## UGGT2 (UDP-glucose glycoprotein glucosyltransferase 2) in Sus scrofa

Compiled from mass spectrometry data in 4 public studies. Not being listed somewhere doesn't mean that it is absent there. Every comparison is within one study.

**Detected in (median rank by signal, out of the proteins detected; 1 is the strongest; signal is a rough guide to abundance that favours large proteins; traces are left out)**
- granulosa cells — rank 520 of 3100 (1 study)
- anterior pituitary cells — rank 780 of 6400 (1 study)
- artery — rank 1100 of 2100 (1 study)

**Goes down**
- 240 days vs 60 days of age, in backfat of Ningxiang barrow pigs: 1.4x (n=3)